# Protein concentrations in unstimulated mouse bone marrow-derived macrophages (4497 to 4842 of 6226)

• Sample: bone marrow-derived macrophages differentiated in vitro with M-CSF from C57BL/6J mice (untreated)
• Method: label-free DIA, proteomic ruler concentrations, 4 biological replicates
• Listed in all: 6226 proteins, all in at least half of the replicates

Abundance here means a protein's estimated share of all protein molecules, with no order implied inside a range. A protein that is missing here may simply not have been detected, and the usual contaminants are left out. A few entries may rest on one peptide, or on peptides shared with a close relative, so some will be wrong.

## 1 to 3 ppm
2310022A10Rik (RIKEN cDNA 2310022A10 gene); Aasdhppt (L-aminoadipate-semialdehyde dehydrogenase-phosphopantetheinyl transferase); Abcd4 (Lysosomal cobalamin transporter ABCD4); Actr5 (Actin-related protein 5); Adam15 (Disintegrin and metalloproteinase domain-containing protein 15); Adat2 (tRNA-specific adenosine deaminase 2); Afg3l1 (Mitochondrial inner membrane m-AAA protease component AFG3L1); Aftph (Aftiphilin).
Ahsa2 (Activator of 90 kDa heat shock protein ATPase homolog 2); Akr1c20 (Akr1c20 protein); Alg11 (GDP-Man:Man(3)GlcNAc(2)-PP-Dol alpha-1,2-mannosyltransferase); Amy1 (Alpha-amylase 1); Anapc11 (Anaphase-promoting complex subunit 11); Anapc2 (Anaphase-promoting complex subunit 2); Anapc4 (Anaphase-promoting complex subunit 4); Anapc5 (Anaphase-promoting complex subunit 5).
Ap1s3 (AP-1 complex subunit sigma-3); Ap4b1 (AP-4 complex subunit beta-1); Ap4s1 (AP-4 complex subunit sigma-1); Ap5m1 (AP-5 complex subunit mu-1); Apbb2 (Amyloid beta precursor protein binding family B member 2); Arhgap31 (Rho GTPase-activating protein 31); Arhgef11 (Rho guanine nucleotide exchange factor (GEF) 11); Arl6ip6 (ADP-ribosylation factor-like protein 6-interacting protein 6).
Asb6 (Ankyrin repeat and SOCS box protein 6); Atg101 (Autophagy-related protein 101); Atg9a (Autophagy-related protein 9A); Atp6v0a2 (V-type proton ATPase 116 kDa subunit a 2); Atp7a (Copper-transporting ATPase 1); Atxn2 (Ataxin-2); B3gat3 (Galactosylgalactosylxylosylprotein 3-beta-glucuronosyltransferase 3); B3gnt8 (UDP-GlcNAc:betaGal beta-1,3-N-acetylglucosaminyltransferase 8).
B430306N03Rik (RIKEN cDNA B430306N03 gene); Bckdha (2-oxoisovalerate dehydrogenase subunit alpha); Brd4 (Bromodomain-containing protein 4); Brd9 (Bromodomain-containing protein 9); Cab39l (Calcium-binding protein 39-like); Calhm6 (Calcium homeostasis modulator protein 6); Ccdc127 (Coiled-coil domain-containing protein 127); Ccm2 (Cerebral cavernous malformations protein 2 homolog).
Ccnd1 (G1/S-specific cyclin-D1); Ccnk (Cyclin-K); Cd302 (CD302 antigen); Cebpa (CCAAT/enhancer-binding protein alpha); Cerk (Ceramide kinase); Chchd1 (Small ribosomal subunit protein mS37); Chst14 (Carbohydrate sulfotransferase 14); Clec4a3 (C-type lectin domain family 4, member a3).
Clic6 (Chloride intracellular channel protein 6); Col4a2 (Collagen alpha-2(IV) chain); Coq3 (Ubiquinone biosynthesis O-methyltransferase, mitochondrial); Cox16 (Cytochrome c oxidase assembly protein COX16 homolog, mitochondrial); Crybg1 (Crystallin beta-gamma domain-containing 1); Csf2ra (Granulocyte-macrophage colony-stimulating factor receptor subunit alpha); Csf2rb2/Csf2rb (Interleukin-3 receptor class 2 subunit beta); Ctc1 (CST complex subunit CTC1).
Ctsf (Cathepsin F); Cwc25 (Pre-mRNA-splicing factor CWC25 homolog); Cxcl16 (C-X-C motif chemokine 16); Cyfip2 (Cytoplasmic FMR1-interacting protein 2); Cyp4f13 (Cytochrome P450 CYP4F13); Cyp4f16 (Cytochrome P450 CYP4F16); Dbr1 (Lariat debranching enzyme); Dcun1d5 (DCN1-like protein 5).
Dda1 (DET1- and DDB1-associated protein 1); Ddx56 (Probable ATP-dependent RNA helicase DDX56); Dennd1b (DENN domain-containing protein 1B); Dhps (Deoxyhypusine synthase); Diablo (Diablo IAP-binding mitochondrial protein); Dip2a (Disco-interacting protein 2 homolog A); Dip2b (Disco-interacting protein 2 homolog B); Dipk2a (Divergent protein kinase domain 2A).
Dlg1 (Disks large homolog 1); Dmxl1 (DmX-like protein 1); Dnaaf5 (Dynein axonemal assembly factor 5); Dnm1 (Dynamin-1); Dolpp1 (Dolichyldiphosphatase 1); Dop1b (Protein DOP1B); Dph1 (2-(3-amino-3-carboxypropyl)histidine synthase subunit 1); Eef1akmt1 (EEF1A lysine methyltransferase 1).
Elovl5 (Very long chain fatty acid elongase 5); Elp6 (Elongator complex protein 6); Eogt (EGF domain-specific O-linked N-acetylglucosamine transferase); Epsti1 (Epithelial-stromal interaction protein 1); Exd2 (Exonuclease 3'-5' domain-containing protein 2); Exog (Nuclease EXOG, mitochondrial); F5 (Coagulation factor V); F8a1 (40-kDa huntingtin-associated protein).
Fads1 (Acyl-CoA (8-3)-desaturase); Fam114a1 (Protein Noxp20); Fam32a (Protein FAM32A); Fbxo3 (F-box only protein 3); Fbxo7 (F-box only protein 7); Fggy (FGGY carbohydrate kinase domain-containing protein); Fmnl3 (Formin-like protein 3); Gch1 (GTP cyclohydrolase 1).
Gigyf1 (GRB10-interacting GYF protein 1); Gins3 (DNA replication complex GINS protein PSF3); Gm14548 (Predicted gene 14548); Gm50478 (Predicted gene, 50478); Gnpat (Dihydroxyacetone phosphate acyltransferase); Gtf2e2 (General transcription factor IIE subunit 2); H2-Q8 (H-2 class I histocompatibility antigen, Q8 alpha chain); Hacd4 (Very-long-chain (3R)-3-hydroxyacyl-CoA dehydratase 4).
Hax1 (HCLS1-associated protein X-1); Hdac3 (Histone deacetylase 3); Hdac6 (Protein deacetylase HDAC6); Heatr1 (HEAT repeat-containing protein 1); Herc6 (E3 ISG15--protein ligase Herc6); Hint3 (Adenosine 5'-monophosphoramidase HINT3); Hs2st1 (Heparan sulfate 2-O-sulfotransferase 1); Hscb (Iron-sulfur cluster co-chaperone protein HscB).
Htatsf1 (17S U2 SnRNP complex component HTATSF1); Ids (Iduronate 2-sulfatase); Ifit3b (Interferon-induced protein with tetratricopeptide repeats 3B); Igfbp5 (Insulin-like growth factor-binding protein 5); Il10rb (Interleukin-10 receptor subunit beta); Il18 (Interleukin-18); Inpp4a (Phosphatidylinositol-3,4-bisphosphate 4-phosphatase); Inpp5b (Type II inositol 1,4,5-trisphosphate 5-phosphatase).
Inpp5f (Phosphatidylinositide phosphatase SAC2); Ints3 (Integrator complex subunit 3); Ints4 (Integrator complex subunit 4); Ipo8 (Importin-8); Isca2 (Iron-sulfur cluster assembly 2 homolog, mitochondrial); Itpkb (Kinase); Itpr2 (Inositol 1,4,5-trisphosphate-gated calcium channel ITPR2); Itprid2 (Protein ITPRID2).
Jtb (Protein JTB); Kctd21 (BTB/POZ domain-containing protein KCTD21); Kdelr2 (ER lumen protein-retaining receptor 2); Kdm3b (Lysine-specific demethylase 3B); Klc2 (Kinesin light chain); Klhdc4 (Kelch domain-containing protein 4); Kpna2 (Importin subunit alpha-1); Kti12 (Protein KTI12 homolog).
Kyat3 (Kynurenine--oxoglutarate transaminase 3); Lat2 (Linker for activation of T-cells family member 2); Lipt2 (Octanoyl-[acyl-carrier-protein]:protein N-octanoyltransferase LIPT2, mitochondrial); Llgl1 (Lethal(2) giant larvae protein homolog 1); Lonp2 (Lon protease homolog 2, peroxisomal); Lpgat1 (Acyl-CoA:lysophosphatidylglycerol acyltransferase 1); Lrrc8a (Volume-regulated anion channel subunit LRRC8A); Lrrn2 (Leucine-rich repeat protein 2, neuronal).
Ly6a (Lymphocyte antigen 6A-2/6E-1); Lyar (Cell growth-regulating nucleolar protein); Lyplal1 (Lysophospholipase-like protein 1); Map3k2 (Mitogen-activated protein kinase kinase kinase 2); Map3k20 (Mitogen-activated protein kinase kinase kinase 20); Map3k7 (Mitogen-activated protein kinase kinase kinase 7); Mblac1 (Metallo-beta-lactamase domain-containing protein 1); Me1 (NADP-dependent malic enzyme).
Mepce (7SK snRNA methylphosphate capping enzyme); Mettl16 (RNA N(6)-adenosine-methyltransferase METTL16); Mfn1 (Mitofusin-1); Mfsd8 (Major facilitator superfamily domain-containing protein 8); Mical1 ([F-actin]-monooxygenase MICAL1); Micall1 (MICAL-like protein 1); Mmp19 (Matrix metalloproteinase-19); Mocs1 (Molybdenum cofactor biosynthesis protein 1).
Mocs2 (Molybdopterin synthase catalytic subunit); Mon1b (Vacuolar fusion protein MON1 homolog B); Mre11 (Double-strand break repair protein MRE11); Mrm1 (rRNA methyltransferase 1, mitochondrial); Mrpl32 (Large ribosomal subunit protein bL32m); Mrpl33 (Large ribosomal subunit protein bL33m); Mrps11 (Small ribosomal subunit protein uS11m); Mrtfa (Myocardin-related transcription factor A).
Ms4a6b (Membrane-spanning 4-domains subfamily A member 6B); Msh6 (DNA mismatch repair protein Msh6); mt-Co3 (Cytochrome c oxidase subunit 3); Mt-Cyb (Cytochrome b); Mtmr3 (Phosphatidylinositol-3,5-bisphosphate 3-phosphatase MTMR3); Mtnd5 (NADH-ubiquinone oxidoreductase chain 5); Mvb12a (Multivesicular body subunit 12A); N4bp2l1 (NEDD4-binding protein 2-like 1).
Naa35 (N-alpha-acetyltransferase 35, NatC auxiliary subunit); Naa80 (N-alpha-acetyltransferase 80); Nab2 (NGFI-A-binding protein 2); Nadk2 (NAD kinase 2, mitochondrial); Ncapd2 (Condensin complex subunit 1); Ncapg (Non-SMC condensin I complex, subunit G); Ncbp3 (Nuclear cap-binding protein subunit 3); Nckipsd (NCK-interacting protein with SH3 domain).
Ndufaf4 (NADH dehydrogenase [ubiquinone] 1 alpha subcomplex assembly factor 4); Nectin2 (Nectin-2); Nedd4 (E3 ubiquitin-protein ligase NEDD4); Nfkbia (NF-kappa-B inhibitor alpha); Nmd3 (60S ribosomal export protein NMD3); Noc2l (Nucleolar complex protein 2 homolog); Nol11 (Nucleolar protein 11); Nol9 (Polynucleotide 5'-hydroxyl-kinase NOL9).
Nudt19 (Acyl-coenzyme A diphosphatase NUDT19); Oard1 (ADP-ribose glycohydrolase OARD1); Ophn1 (Oligophrenin-1); Otud4 (OTU domain-containing protein 4); Oxa1l (Mitochondrial inner membrane protein OXA1L); P2ry6 (P2Y purinoceptor 6); Padi4 (Protein-arginine deiminase type-4); Pald1 (Paladin).
Parg (Poly(ADP-ribose) glycohydrolase); Patl1 (Protein PAT1 homolog 1); Pcif1 (mRNA (2'-O-methyladenosine-N(6)-)-methyltransferase); Pcolce (Procollagen C-endopeptidase enhancer 1); Pex3 (Peroxisomal biogenesis factor 3); Phaf1 (Phagosome assembly factor 1); Phkb (Phosphorylase b kinase regulatory subunit beta); Phkg2 (Phosphorylase b kinase gamma catalytic chain, liver/testis isoform).
Pir (Pirin); Plekhm2 (Pleckstrin homology domain-containing family M member 2); Plscr1 (Phospholipid scramblase 1); Pnpla7 (Patatin-like phospholipase domain-containing protein 7); Pnpla8 (Calcium-independent phospholipase A2-gamma); Pop1 (Processing of 1, ribonuclease P/MRP family, (S. cerevisiae)); Pop4 (Ribonuclease P protein subunit p29); Ppfia1 (Ppfia1 protein).
Ppip5k2 (Inositol hexakisphosphate and diphosphoinositol-pentakisphosphate kinase 2); Ppp1r10 (Serine/threonine-protein phosphatase 1 regulatory subunit 10); Prkrip1 (PRKR-interacting protein 1); Prorsd1 (Prolyl-tRNA synthetase associated domain-containing protein 1); Prrc2a (Protein PRRC2A); Prune2 (Protein prune homolog 2); Ptgs2 (Prostaglandin G/H synthase 2); Ptpro (Receptor-type tyrosine-protein phosphatase O).
Pum1 (Pumilio homolog 1); Pusl1 (tRNA pseudouridine synthase-like 1); Pvr (Poliovirus receptor); Pzp (Pregnancy zone protein); Qrich1 (Transcriptional regulator QRICH1); Rad9a (Cell cycle checkpoint control protein RAD9A); Ralbp1 (RalA-binding protein 1); Rapgef1 (Rap guanine nucleotide exchange factor (GEF) 1).
Rbm10 (RNA-binding protein 10); Rbm27 (RNA-binding protein 27); Rbm43 (RNA-binding protein 43); Rbp4 (Retinol-binding protein 4); Rbsn (Rabenosyn-5); Rchy1 (RING finger and CHY zinc finger domain-containing protein 1); Rcl1 (RNA 3'-terminal phosphate cyclase-like protein); Rgn (Regucalcin).
Rgs3 (Regulator of G-protein signaling 3); Riox1 (Ribosomal oxygenase 1); Rnase4 (Ribonuclease 4); Rpap3 (RNA polymerase II-associated protein 3); Rprd2 (Regulation of nuclear pre-mRNA domain-containing protein 2); Rps6ka4 (Ribosomal protein S6 kinase alpha-4); Rrp7a (Ribosomal RNA-processing protein 7 homolog A); Rrs1 (Ribosome biogenesis regulatory protein homolog).
Runx1 (Runt-related transcription factor 1); Saal1 (Protein SAAL1); Sbf1 (Myotubularin-related protein 5); Scaf8 (SR-related and CTD-associated factor 8); Scarf1 (Scavenger receptor class F member 1); Scfd2 (Sec1 family domain-containing protein 2); Scrib (Protein scribble homolog); Sec14l1 (SEC14-like protein 1).
Sec22a (Vesicle-trafficking protein SEC22a); Sema4d (Semaphorin-4D); Senp8 (Sentrin-specific protease 8); Serinc3 (Serine incorporator 3); Serpinb2 (Plasminogen activator inhibitor 2, macrophage); Serpind1 (Heparin cofactor 2); Serping1 (Plasma protease C1 inhibitor); Setd1a (Histone-lysine N-methyltransferase SETD1A).
Sf3b5 (Splicing factor 3B subunit 5); Slc29a1 (Equilibrative nucleoside transporter 1); Slc2a1 (Solute carrier family 2, facilitated glucose transporter member 1); Slc2a8 (Solute carrier family 2, facilitated glucose transporter member 8); Slc49a3 (Solute carrier family 49 member A3); Slc4a2 (Anion exchange protein 2); Slc7a6os (Probable RNA polymerase II nuclear localization protein SLC7A6OS); Smarcc1 (SWI/SNF complex subunit SMARCC1).
Smg8 (Nonsense-mediated mRNA decay factor SMG8); Spp2 (Secreted phosphoprotein 24); Spred1 (Sprouty-related, EVH1 domain-containing protein 1); Spsb2 (SPRY domain-containing SOCS box protein 2); Ss18 (Protein SSXT); Ssna1 (Microtubule nucleation factor SSNA1); Stk11ip (Serine/threonine-protein kinase 11-interacting protein); Sult1a1 (Sulfotransferase 1A1).
Sun1 (SUN domain-containing protein 1); Supv3l1 (ATP-dependent RNA helicase SUPV3L1, mitochondrial); Tbc1d10a (TBC1 domain family member 10A); Tbc1d14 (TBC1 domain family member 14); Tbl1x (F-box-like/WD repeat-containing protein TBL1X); Tbx3/Tbx2/Tbx21 (T-box transcription factor TBX3); Tep1 (Telomerase protein component 1); Tgfbr1 (TGF-beta receptor type-1).
Tgfbrap1 (Transforming growth factor-beta receptor-associated protein 1); Thap11 (THAP domain-containing protein 11); Them6 (Protein THEM6); Thg1l (Probable tRNA(His) guanylyltransferase); Thoc7 (THO complex subunit 7 homolog); Tia1 (Cytotoxic granule associated RNA binding protein TIA1); Tjp2 (Tight junction protein 2); Tmem115 (Transmembrane protein 115).
Tmem164 (Transmembrane protein 164); Tmem168 (Transmembrane protein 168); Tmem41b (Transmembrane protein 41B); Tmem63a (Mechanosensitive cation channel TMEM63A); Tnip1 (TNFAIP3-interacting protein 1); Tom1l2 (TOM1-like protein 2); Tomm6 (Mitochondrial import receptor subunit TOM6 homolog); Tpcn1 (Two pore calcium channel protein 1).
Trappc14 (Trafficking protein particle complex subunit 14); Trim26 (Tripartite motif-containing protein 26); Trim3 (Tripartite motif-containing protein 3); Trim30a (Tripartite motif-containing protein 30A); Trim32 (E3 ubiquitin-protein ligase TRIM32); Trmt11 (tRNA (guanine(10)-N(2))-methyltransferase TRMT11); Trmt1l (tRNA (guanine(27)-N(2))-dimethyltransferase); Tsc2 (Tuberin).
Tspan14 (Tetraspanin-14); Tspan3 (Tetraspanin-3); Ttc27 (Tetratricopeptide repeat protein 27); Ttc33 (Tetratricopeptide repeat protein 33); Ttc7a (Tetratricopeptide repeat protein 7A); Ttc9c (Tetratricopeptide repeat protein 9C); Tubgcp2 (Gamma-tubulin complex component 2); Tubgcp3 (Gamma-tubulin complex component 3).
Txndc15 (Thioredoxin domain-containing protein 15); Ubb/Ubc (Polyubiquitin-B); Ubtd2/Ubtd1 (Ubiquitin domain-containing protein 2); Ulk3 (Serine/threonine-protein kinase ULK3); Usp3 (Ubiquitin carboxyl-terminal hydrolase 3); Utp18 (U3 small nucleolar RNA-associated protein 18 homolog); Utp4 (U3 small nucleolar RNA-associated protein 4 homolog); Vhl (von Hippel-Lindau disease tumor suppressor).
Vps8 (Vacuolar protein sorting-associated protein 8 homolog); Wdr3 (WD repeat-containing protein 3); Wdr45 (WD repeat domain phosphoinositide-interacting protein 4); Xiap (E3 ubiquitin-protein ligase XIAP); Xpo6 (Exportin-6); Yars2 (Tyrosine--tRNA ligase, mitochondrial); Zc3h4 (Zinc finger CCCH domain-containing protein 4); Zc3hc1 (Zinc finger C3HC-type protein 1).
Zdhhc21 (Palmitoyltransferase ZDHHC21); Zfand1 (AN1-type zinc finger protein 1); Zfp384 (Zinc finger protein 384); Zfyve1 (Zinc finger FYVE domain-containing protein 1); Zmat2 (Zinc finger matrin-type protein 2); Znf598 (E3 ubiquitin-protein ligase ZNF598); Zswim8 (Zinc finger SWIM domain-containing protein 8); Zwint (Outer kinetochore KNL1 complex subunit ZWINT).
Zyg11b (Protein zyg-11 homolog B); Zzef1 (Zinc finger ZZ-type and EF-hand domain-containing protein 1).